Title: Protein composition of resting washed human platelets (1 to 403 of 3225)

Platelets were isolated from the blood of healthy adult donors and washed in buffer, with purity confirmed by flow cytometry against leukocytes and red cells. The resting platelets were lysed whole and digested, and the proteins were measured with isobaric tags after extensive peptide fractionation.

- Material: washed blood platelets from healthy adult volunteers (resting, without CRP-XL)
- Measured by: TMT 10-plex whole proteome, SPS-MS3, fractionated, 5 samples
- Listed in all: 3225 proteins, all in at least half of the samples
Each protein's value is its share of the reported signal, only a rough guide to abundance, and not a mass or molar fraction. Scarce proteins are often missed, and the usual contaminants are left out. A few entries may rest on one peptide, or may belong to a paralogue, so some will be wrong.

- MYH9 (Myosin-9)  6.1%
- TLN1 (Talin-1)  5.8%
- ACTB (Actin, cytoplasmic 1)  4.1%
- FLNA (Filamin-A)  2.4%
- PPBP (Platelet basic protein)  2.4%
- THBS1 (Thrombospondin-1)  2.2%
- FGA (Fibrinogen alpha chain)  1.9%
- FERMT3 (Fermitin family homolog 3)  1.3%
- PFN1 (Profilin-1)  1.1%
- TPM4 (Tropomyosin alpha-4 chain)  1.1%
- FGG (Fibrinogen gamma chain)  1%
- F13A1 (Coagulation factor XIII A chain)  1%
- PKM (Pyruvate kinase PKM)  0.96%
- VCL (Vinculin)  0.93%
- ITGA2B (Integrin alpha-IIb)  0.87%
- FGB (Fibrinogen beta chain)  0.8%
- ILK (Scaffold protein ILK)  0.79%
- TUBB1 (Tubulin beta-1 chain)  0.75%
- RAP1B (Ras-related protein Rap-1b)  0.68%
- MSN (Moesin)  0.68%
- MMRN1 (Multimerin-1)  0.67%
- MYL6 (Myosin light polypeptide 6)  0.65%
- ZYX (Zyxin)  0.59%
- WDR1 (WD repeat-containing protein 1)  0.59%
- ITGB3 (Integrin beta-3)  0.56%
- GSN (Gelsolin)  0.56%
- CALD1 (Caldesmon)  0.54%
- PLEK (Pleckstrin)  0.5%
- YWHAZ (14-3-3 protein zeta/delta)  0.49%
- TAGLN2 (Transgelin-2)  0.46%
- LDHB (L-lactate dehydrogenase B chain)  0.46%
- ACTN1 (Alpha-actinin-1)  0.45%
- RSU1 (Ras suppressor protein 1)  0.44%
- STOM (Stomatin)  0.42%
- CAP1 (Adenylyl cyclase-associated protein 1)  0.41%
- CFL1 (Cofilin-1)  0.41%
- CAVIN2 (Caveolae-associated protein 2)  0.38%
- PLEC (Plectin)  0.37%
- HSPA8 (Heat shock cognate 71 kDa protein)  0.36%
- HSP90B1 (Endoplasmin)  0.35%
- HSPA5 (Endoplasmic reticulum chaperone BiP)  0.34%
- PGK1 (Phosphoglycerate kinase 1)  0.33%
- PARVB (Beta-parvin)  0.33%
- CTTN (Src substrate cortactin)  0.32%
- CD9 (CD9 antigen)  0.32%
- TUBA1C (Tubulin alpha-1C chain)  0.32%
- PDIA3 (Protein disulfide-isomerase A3)  0.32%
- CLTC (Clathrin heavy chain 1)  0.29%
- GAPDH (Glyceraldehyde-3-phosphate dehydrogenase)  0.28%
- F5 (Coagulation factor V)  0.27%
- PDLIM1 (PDZ and LIM domain protein 1)  0.27%
- ACTR3 (Actin-related protein 3)  0.26%
- VWF (von Willebrand factor)  0.26%
- SNCA (Alpha-synuclein)  0.26%
- TMSB4X (Thymosin beta-4)  0.26%
- BIN2 (Bridging integrator 2)  0.26%
- TPM3 (Tropomyosin alpha-3 chain)  0.25%
- BCAP31 (B-cell receptor-associated protein 31)  0.25%
- SERPINB1 (Leukocyte elastase inhibitor)  0.25%
- VASP (Vasodilator-stimulated phosphoprotein)  0.23%
- ATP2A3 (Sarcoplasmic/endoplasmic reticulum calcium ATPase 3)  0.23%
- TUBB (Tubulin beta chain)  0.23%
- NEXN (Nexilin)  0.22%
- TF (Serotransferrin)  0.22%
- PRDX6 (Peroxiredoxin-6)  0.22%
- ATP5F1A (ATP synthase F(1) complex subunit alpha, mitochondrial)  0.22%
- ITGB1 (Integrin beta-1)  0.22%
- CNN2 (Calponin-2)  0.21%
- IQGAP2 (Ras GTPase-activating-like protein IQGAP2)  0.21%
- LIMS1 (LIM and senescent cell antigen-like-containing domain protein 1)  0.2%
- RAB27B (Ras-related protein Rab-27B)  0.2%
- CAPN1 (Calpain-1 catalytic subunit)  0.2%
- ARPC2 (Actin-related protein 2/3 complex subunit 2)  0.19%
- ALDOA (Fructose-bisphosphate aldolase A)  0.19%
- ATP5F1B (ATP synthase F(1) complex subunit beta, mitochondrial)  0.19%
- GP1BA (Platelet glycoprotein Ib alpha chain)  0.19%
- VCP (Transitional endoplasmic reticulum ATPase)  0.19%
- TPM1 (Tropomyosin alpha-1 chain)  0.19%
- LDHA (L-lactate dehydrogenase A chain)  0.19%
- TUBA4A (Tubulin alpha-4A chain)  0.19%
- YWHAH (14-3-3 protein eta)  0.19%
- HSPD1 (60 kDa heat shock protein, mitochondrial)  0.19%
- SERPINA1 (Alpha-1-antitrypsin)  0.18%
- ACTR2 (Actin-related protein 2)  0.18%
- ENO1 (Alpha-enolase)  0.18%
- DIAPH1 (Protein diaphanous homolog 1)  0.18%
- DNM1L (Dynamin-1-like protein)  0.18%
- MAPRE2 (Microtubule-associated protein RP/EB family member 2)  0.17%
- P4HB (Protein disulfide-isomerase)  0.17%
- HSPB1 (Heat shock protein beta-1)  0.17%
- IDH2 (Isocitrate dehydrogenase [NADP], mitochondrial)  0.17%
- RAB10 (Ras-related protein Rab-10)  0.16%
- SLC2A3 (Solute carrier family 2, facilitated glucose transporter member 3)  0.16%
- CCT8 (T-complex protein 1 subunit theta)  0.16%
- STXBP2 (Syntaxin-binding protein 2)  0.16%
- ROCK2 (Rho-associated protein kinase 2)  0.16%
- CCT3 (T-complex protein 1 subunit gamma)  0.16%
- DBNL (Drebrin-like protein)  0.16%
- SPARC (SPARC)  0.15%
- COTL1 (Coactosin-like protein)  0.15%
- CAPZB (F-actin-capping protein subunit beta)  0.15%
- EIF5A (Eukaryotic translation initiation factor 5A-1)  0.15%
- LTBP1 (Latent-transforming growth factor beta-binding protein 1)  0.15%
- GP5 (Platelet glycoprotein V)  0.15%
- PPIA (Peptidyl-prolyl cis-trans isomerase A)  0.14%
- CYFIP1 (Cytoplasmic FMR1-interacting protein 1)  0.14%
- RASA3 (Ras GTPase-activating protein 3)  0.14%
- CANX (Calnexin)  0.14%
- CLIC1 (Chloride intracellular channel protein 1)  0.14%
- ITGA6 (Integrin alpha-6)  0.14%
- SNAP23 (Synaptosomal-associated protein 23)  0.13%
- PYGB (Glycogen phosphorylase, brain form)  0.13%
- UNC13D (Protein unc-13 homolog D)  0.13%
- PPIB (Peptidyl-prolyl cis-trans isomerase B)  0.13%
- HK1 (Hexokinase-1)  0.13%
- EHD3 (EH domain-containing protein 3)  0.13%
- SEPTIN7 (Septin-7)  0.13%
- PYGL (Glycogen phosphorylase, liver form)  0.13%
- RTN4 (Reticulon-4)  0.13%
- GSTO1 (Glutathione S-transferase omega-1)  0.13%
- WDR44 (WD repeat-containing protein 44)  0.13%
- ARHGDIB (Rho GDP-dissociation inhibitor 2)  0.12%
- PSTPIP2 (Proline-serine-threonine phosphatase-interacting protein 2)  0.12%
- ARPC5 (Actin-related protein 2/3 complex subunit 5)  0.12%
- INF2 (Inverted formin-2)  0.12%
- SPTB (Spectrin beta chain, erythrocytic)  0.12%
- ARHGAP18 (Rho GTPase-activating protein 18)  0.12%
- GP1BB (Platelet glycoprotein Ib beta chain)  0.12%
- CALM1 (Calmodulin-1)  0.12%
- CKAP5 (Cytoskeleton-associated protein 5)  0.12%
- ARF1 (ADP-ribosylation factor 1)  0.12%
- CCT2 (T-complex protein 1 subunit beta)  0.12%
- RAB1B (Ras-related protein Rab-1B)  0.12%
- YWHAB (14-3-3 protein beta/alpha)  0.12%
- GANAB (Neutral alpha-glucosidase AB)  0.12%
- CORO1C (Coronin-1C)  0.12%
- GPI (Glucose-6-phosphate isomerase)  0.11%
- TJP2 (Tight junction protein 2)  0.11%
- FHOD1 (FH1/FH2 domain-containing protein 1)  0.11%
- HSPA1A (Heat shock 70 kDa protein 1A)  0.11%
- FYB1 (FYN-binding protein 1)  0.11%
- CCT7 (T-complex protein 1 subunit eta)  0.11%
- PARK7 (Parkinson disease protein 7)  0.11%
- SRC (Proto-oncogene tyrosine-protein kinase Src)  0.11%
- PTPN6 (Tyrosine-protein phosphatase non-receptor type 6)  0.11%
- C3 (Complement C3)  0.1%
- SPTBN1 (Spectrin beta chain, non-erythrocytic 1)  0.1%
- ARHGDIA (Rho GDP-dissociation inhibitor 1)  0.1%
- G6PD (Glucose-6-phosphate 1-dehydrogenase)  0.1%
- EHD1 (EH domain-containing protein 1)  0.1%
- CCT5 (T-complex protein 1 subunit epsilon)  0.1%
- ACLY (ATP-citrate synthase)  0.1%
- CORO1A (Coronin-1A)  0.1%
- UGP2 (UTP--glucose-1-phosphate uridylyltransferase)  0.1%
- SELP (P-selectin)  0.099%
- LRBA (Lipopolysaccharide-responsive and beige-like anchor protein)  0.099%
- A2M (Alpha-2-macroglobulin)  0.099%
- UBA1 (Ubiquitin-like modifier-activating enzyme 1)  0.099%
- CLU (Clusterin)  0.096%
- STX11 (Syntaxin-11)  0.096%
- LASP1 (LIM and SH3 domain protein 1)  0.096%
- EEF1A1 (Elongation factor 1-alpha 1)  0.095%
- GDI2 (Rab GDP dissociation inhibitor beta)  0.094%
- TALDO1 (Transaldolase)  0.094%
- SYTL4 (Synaptotagmin-like protein 4)  0.093%
- PNP (Purine nucleoside phosphorylase)  0.092%
- PGD (6-phosphogluconate dehydrogenase, decarboxylating)  0.092%
- HSP90AA1 (Heat shock protein HSP 90-alpha)  0.091%
- ARHGAP1 (Rho GTPase-activating protein 1)  0.091%
- NNT (NAD(P) transhydrogenase, mitochondrial)  0.091%
- PECAM1 (Platelet endothelial cell adhesion molecule)  0.09%
- CCT6A (T-complex protein 1 subunit zeta)  0.09%
- MAPRE1 (Microtubule-associated protein RP/EB family member 1)  0.09%
- PDCD6IP (Programmed cell death 6-interacting protein)  0.089%
- RPN1 (Dolichyl-diphosphooligosaccharide--protein glycosyltransferase subunit 1)  0.089%
- PDE5A (cGMP-specific 3',5'-cyclic phosphodiesterase)  0.089%
- ESYT1 (Extended synaptotagmin-1)  0.089%
- HADHA (Trifunctional enzyme subunit alpha, mitochondrial)  0.089%
- PFKP (ATP-dependent 6-phosphofructokinase, platelet type)  0.088%
- TPP2 (Tripeptidyl-peptidase 2)  0.087%
- MYL12B (Myosin regulatory light chain 12B)  0.087%
- DMTN (Dematin)  0.087%
- CAND1 (Cullin-associated NEDD8-dissociated protein 1)  0.086%
- EEF1G (Elongation factor 1-gamma)  0.086%
- DBN1 (Drebrin)  0.086%
- TUBA8 (Tubulin alpha-8 chain)  0.085%
- STIP1 (Stress-induced-phosphoprotein 1)  0.082%
- PTPN12 (Tyrosine-protein phosphatase non-receptor type 12)  0.082%
- CYB5R3 (NADH-cytochrome b5 reductase 3)  0.081%
- RAB6B (Ras-related protein Rab-6B)  0.081%
- HBB (Hemoglobin subunit beta)  0.081%
- HBA1 (Hemoglobin subunit alpha)  0.08%
- SLC25A3 (Solute carrier family 25 member 3)  0.08%
- ATP2A2 (Sarcoplasmic/endoplasmic reticulum calcium ATPase 2)  0.08%
- DAAM1 (Disheveled-associated activator of morphogenesis 1)  0.079%
- ARPC4 (Actin-related protein 2/3 complex subunit 4)  0.079%
- KIF2A (Kinesin-like protein KIF2A)  0.078%
- HYOU1 (Hypoxia up-regulated protein 1)  0.077%
- LCP2 (Lymphocyte cytosolic protein 2)  0.076%
- FASN (Fatty acid synthase)  0.076%
- COPA (Coatomer subunit alpha)  0.076%
- SND1 (Staphylococcal nuclease domain-containing protein 1)  0.074%
- RDH11 (Retinol dehydrogenase 11)  0.074%
- SYK (Tyrosine-protein kinase SYK)  0.073%
- CCT4 (T-complex protein 1 subunit delta)  0.073%
- CDC42 (Cell division control protein 42 homolog)  0.072%
- YWHAG (14-3-3 protein gamma)  0.072%
- CDC37 (Hsp90 co-chaperone Cdc37)  0.072%
- ARL6IP5 (PRA1 family protein 3)  0.072%
- DCTN1 (Dynactin subunit 1)  0.072%
- NID1 (Nidogen-1)  0.072%
- TMOD3 (Tropomodulin-3)  0.072%
- PPP2R1A (Serine/threonine-protein phosphatase 2A 65 kDa regulatory subunit A alpha isoform)  0.071%
- GNAQ (Guanine nucleotide-binding protein G(q) subunit alpha)  0.07%
- PRDX3 (Thioredoxin-dependent peroxide reductase, mitochondrial)  0.07%
- na  0.069%
- CSK (Tyrosine-protein kinase CSK)  0.069%
- TGFB1 (Transforming growth factor beta-1 proprotein)  0.069%
- GNAI2 (Guanine nucleotide-binding protein G(i) subunit alpha-2)  0.069%
- PDIA6 (Protein disulfide-isomerase A6)  0.069%
- HSP90AB1 (Heat shock protein HSP 90-beta)  0.068%
- PRDX1 (Peroxiredoxin-1)  0.067%
- CALR (Calreticulin)  0.067%
- RAB1A (Ras-related protein Rab-1A)  0.067%
- FLII (Protein flightless-1 homolog)  0.067%
- TCP1 (T-complex protein 1 subunit alpha)  0.066%
- APOB (Apolipoprotein B-100)  0.066%
- STIM1 (Stromal interaction molecule 1)  0.066%
- NBEAL2 (Neurobeachin-like protein 2)  0.066%
- YWHAQ (14-3-3 protein theta)  0.066%
- HSD17B4 (Peroxisomal multifunctional enzyme type 2)  0.065%
- TBCA (Tubulin-specific chaperone A)  0.065%
- RAB14 (Ras-related protein Rab-14)  0.064%
- PF4 (Platelet factor 4)  0.064%
- RAB7A (Ras-related protein Rab-7a)  0.063%
- DCTN2 (Dynactin subunit 2)  0.061%
- RAB8A (Ras-related protein Rab-8A)  0.061%
- CS (Citrate synthase, mitochondrial)  0.061%
- ARHGAP45 (Rho GTPase-activating protein 45)  0.061%
- NPEPPS (Puromycin-sensitive aminopeptidase)  0.06%
- YWHAE (14-3-3 protein epsilon)  0.06%
- SAR1A (Small COPII coat GTPase SAR1A)  0.06%
- RASGRP2 (RAS guanyl-releasing protein 2)  0.06%
- GDI1 (Rab GDP dissociation inhibitor alpha)  0.06%
- GPX1 (Glutathione peroxidase 1)  0.059%
- PACSIN2 (Protein kinase C and casein kinase substrate in neurons protein 2)  0.059%
- MPP1 (55 kDa erythrocyte membrane protein)  0.058%
- NAP1L1 (Nucleosome assembly protein 1-like 1)  0.058%
- APOA2 (Apolipoprotein A-II)  0.058%
- PRKCB (Protein kinase C beta type)  0.058%
- SACM1L (Phosphatidylinositol-3-phosphatase SAC1)  0.058%
- CORO1B (Coronin-1B)  0.057%
- AP1G1 (AP-1 complex subunit gamma-1)  0.057%
- MYLK (Myosin light chain kinase, smooth muscle)  0.056%
- CNST (Consortin)  0.056%
- GSTP1 (Glutathione S-transferase P)  0.055%
- UBA7 (Ubiquitin-like modifier-activating enzyme 7)  0.055%
- APP (Amyloid-beta precursor protein)  0.054%
- TMED10 (Transmembrane emp24 domain-containing protein 10)  0.054%
- UTRN (Utrophin)  0.054%
- PTGS1 (Prostaglandin G/H synthase 1)  0.054%
- ATP5F1C (ATP synthase F(1) complex subunit gamma, mitochondrial)  0.054%
- USP5 (Ubiquitin carboxyl-terminal hydrolase 5)  0.053%
- KIF5B (Kinesin-1 heavy chain)  0.053%
- PPP1R12A (Protein phosphatase 1 regulatory subunit 12A)  0.053%
- LRRFIP2 (Leucine-rich repeat flightless-interacting protein 2)  0.053%
- COPB1 (Coatomer subunit beta)  0.053%
- ARHGAP6 (Rho GTPase-activating protein 6)  0.053%
- LYN (Tyrosine-protein kinase Lyn)  0.053%
- ARPC3 (Actin-related protein 2/3 complex subunit 3)  0.053%
- NCKAP1 (Nck-associated protein 1)  0.053%
- MGLL (Monoglyceride lipase)  0.052%
- TYMP (Thymidine phosphorylase)  0.052%
- PPM1A (Protein phosphatase 1A)  0.052%
- CLINT1 (Clathrin interactor 1)  0.052%
- BTK (Tyrosine-protein kinase BTK)  0.052%
- YARS1 (Tyrosine--tRNA ligase, cytoplasmic)  0.051%
- PRUNE1 (Exopolyphosphatase PRUNE1)  0.051%
- IMMT (MICOS complex subunit MIC60)  0.051%
- CALU (Calumenin)  0.051%
- ERAP1 (Endoplasmic reticulum aminopeptidase 1)  0.051%
- MACF1 (Microtubule-actin cross-linking factor 1, isoforms 1/2/3/4/5)  0.051%
- AMPD2 (AMP deaminase 2)  0.05%
- DPYSL2 (Dihydropyrimidinase-related protein 2)  0.05%
- CAPZA1 (F-actin-capping protein subunit alpha-1)  0.05%
- CDC42BPB (Serine/threonine-protein kinase MRCK beta)  0.05%
- VDAC3 (Non-selective voltage-gated ion channel VDAC3)  0.049%
- TPI1 (Triosephosphate isomerase)  0.049%
- CYCS (Cytochrome c)  0.049%
- DARS1 (Aspartate--tRNA ligase, cytoplasmic)  0.049%
- SH3BGRL3 (SH3 domain-binding glutamic acid-rich-like protein 3)  0.049%
- TUFM (Elongation factor Tu, mitochondrial)  0.048%
- PRKCD (Protein kinase C delta type)  0.048%
- MYL9 (Myosin regulatory light polypeptide 9)  0.048%
- CAPNS1 (Calpain small subunit 1)  0.048%
- AARS1 (Alanine--tRNA ligase, cytoplasmic)  0.048%
- ST13 (Hsc70-interacting protein)  0.048%
- COPB2 (Coatomer subunit beta')  0.048%
- TWF2 (Twinfilin-2)  0.047%
- RGS10 (Regulator of G-protein signaling 10)  0.047%
- PDLIM7 (PDZ and LIM domain protein 7)  0.047%
- CASS4 (Cas scaffolding protein family member 4)  0.047%
- RHOA (Transforming protein RhoA)  0.047%
- DSTN (Destrin)  0.047%
- HSPA9 (Stress-70 protein, mitochondrial)  0.047%
- DYNC1H1 (Cytoplasmic dynein 1 heavy chain 1)  0.047%
- MTHFD1 (C-1-tetrahydrofolate synthase, cytoplasmic)  0.047%
- ROCK1 (Rho-associated protein kinase 1)  0.046%
- FN1 (Fibronectin)  0.046%
- MDH2 (Malate dehydrogenase, mitochondrial)  0.046%
- ATP6V1A (V-type proton ATPase catalytic subunit A)  0.046%
- SERPINB6 (Serpin B6)  0.045%
- EMILIN1 (EMILIN-1)  0.045%
- GSTK1 (Glutathione S-transferase kappa 1)  0.045%
- PROS1 (Vitamin K-dependent protein S)  0.045%
- PGM1 (Phosphoglucomutase-1)  0.045%
- UNC45A (Protein unc-45 homolog A)  0.045%
- TUBB4B (Tubulin beta-4B chain)  0.045%
- RPN2 (Dolichyl-diphosphooligosaccharide--protein glycosyltransferase subunit 2)  0.043%
- PDIA4 (Protein disulfide-isomerase A4)  0.043%
- HSPA4 (Heat shock 70 kDa protein 4)  0.043%
- PRKCSH (Glucosidase 2 subunit beta)  0.043%
- IGHA1 (Immunoglobulin heavy constant alpha 1)  0.043%
- VAPA (Vesicle-associated membrane protein-associated protein A)  0.043%
- PDLIM5 (PDZ and LIM domain protein 5)  0.043%
- PIP4K2A (Phosphatidylinositol 5-phosphate 4-kinase type-2 alpha)  0.042%
- NAP1L4 (Nucleosome assembly protein 1-like 4)  0.042%
- GNAZ (Guanine nucleotide-binding protein G(z) subunit alpha)  0.042%
- OLA1 (Obg-like ATPase 1)  0.042%
- KPNB1 (Importin subunit beta-1)  0.042%
- SNTB1 (Beta-1-syntrophin)  0.042%
- TST (Thiosulfate sulfurtransferase)  0.042%
- ANXA5 (Annexin A5)  0.042%
- PRKAR1A (cAMP-dependent protein kinase type I-alpha regulatory subunit)  0.042%
- GRAP2 (GRB2-related adapter protein 2)  0.042%
- ACO2 (Aconitate hydratase, mitochondrial)  0.042%
- GMFG (Glia maturation factor gamma)  0.042%
- ADD1 (Alpha-adducin)  0.042%
- CLTA (Clathrin light chain A)  0.041%
- SLK (STE20-like serine/threonine-protein kinase)  0.041%
- SERPINB9 (Serpin B9)  0.041%
- ACTN4 (Alpha-actinin-4)  0.041%
- HP (Haptoglobin)  0.04%
- ITPR1 (Inositol 1,4,5-trisphosphate-gated calcium channel ITPR1)  0.04%
- CMPK1 (UMP-CMP kinase)  0.04%
- SNAP29 (Synaptosomal-associated protein 29)  0.04%
- TREML1 (Trem-like transcript 1 protein)  0.04%
- ARRB1 (Beta-arrestin-1)  0.04%
- S100A4 (Protein S100-A4)  0.04%
- FN3K (Fructosamine-3-kinase)  0.04%
- PSME1 (Proteasome activator complex subunit 1)  0.04%
- RGS18 (Regulator of G-protein signaling 18)  0.04%
- AK2 (Adenylate kinase 2, mitochondrial)  0.04%
- CCL5 (C-C motif chemokine 5)  0.04%
- MAOB (Amine oxidase [flavin-containing] B)  0.04%
- ARAP1 (Arf-GAP with Rho-GAP domain, ANK repeat and PH domain-containing protein 1)  0.04%
- VPS13A (Intermembrane lipid transfer protein VPS13A)  0.04%
- ATP5PO (ATP synthase peripheral stalk subunit OSCP, mitochondrial)  0.039%
- UGGT1 (UDP-glucose:glycoprotein glucosyltransferase 1)  0.039%
- NCKAP1L (Nck-associated protein 1-like)  0.039%
- STK24 (Serine/threonine-protein kinase 24)  0.039%
- GTPBP2 (GTP-binding protein 2)  0.038%
- STAT3 (Signal transducer and activator of transcription 3)  0.038%
- CD36 (Platelet glycoprotein 4)  0.038%
- GP9 (Platelet glycoprotein IX)  0.038%
- SEPTIN5 (Septin-5)  0.038%
- PHB1 (Prohibitin 1)  0.038%
- TKT (Transketolase)  0.038%
- GRB2 (Growth factor receptor-bound protein 2)  0.038%
- ARCN1 (Coatomer subunit delta)  0.037%
- MAPK14 (Mitogen-activated protein kinase 14)  0.037%
- KALRN (Kalirin)  0.037%
- EIF4G2 (Eukaryotic translation initiation factor 4 gamma 2)  0.037%
- CNDP2 (Cytosolic non-specific dipeptidase)  0.037%
- PDIA5 (Protein disulfide-isomerase A5)  0.037%
- ERP29 (Endoplasmic reticulum resident protein 29)  0.037%
- HADHB (Trifunctional enzyme subunit beta, mitochondrial)  0.037%
- EMD (Emerin)  0.037%
- CD84 (SLAM family member 5)  0.037%
- PDAP1 (28 kDa heat- and acid-stable phosphoprotein)  0.037%
- ATL3 (Atlastin-3)  0.037%
- S100A6 (Protein S100-A6)  0.037%
- UBE2N (Ubiquitin-conjugating enzyme E2 N)  0.037%
- FH (Fumarate hydratase, mitochondrial)  0.037%
- ATP5PD (ATP synthase peripheral stalk subunit d, mitochondrial)  0.037%
- ANXA11 (Annexin A11)  0.036%
- MAGED2 (Melanoma-associated antigen D2)  0.036%
- SEPTIN2 (Septin-2)  0.036%
- IRAG1 (Inositol 1,4,5-triphosphate receptor associated 1)  0.036%
- FLOT2 (Flotillin-2)  0.036%
- ABHD16A (Phosphatidylserine lipase ABHD16A)  0.036%
- ATIC (Bifunctional purine biosynthesis protein ATIC)  0.036%
- PLIN3 (Perilipin-3)  0.036%
- ETFB (Electron transfer flavoprotein subunit beta)  0.036%
- ANXA3 (Annexin A3)  0.036%
- MPIG6B (Megakaryocyte and platelet inhibitory receptor G6b)  0.035%
- AP1M1 (AP-1 complex subunit mu-1)  0.035%
- B2M (Beta-2-microglobulin)  0.035%
- XPO1 (Exportin-1)  0.035%
- AK1 (Adenylate kinase isoenzyme 1)  0.035%
- ESAM (Endothelial cell-selective adhesion molecule)  0.035%
- TAOK1 (Serine/threonine-protein kinase TAO1)  0.035%
- SKAP2 (Src kinase-associated phosphoprotein 2)  0.035%

The most abundant proteins are the contractile and adhesion machinery of the platelet: non-muscle myosin MYH9, talin, β-actin, filamin A, kindlin-3 (FERMT3), vinculin and integrin αIIbβ3. Alpha-granule cargo such as platelet basic protein, thrombospondin-1, multimerin-1 and the fibrinogen chains also ranks high. Values are each protein's share of the total measured signal, not absolute amounts.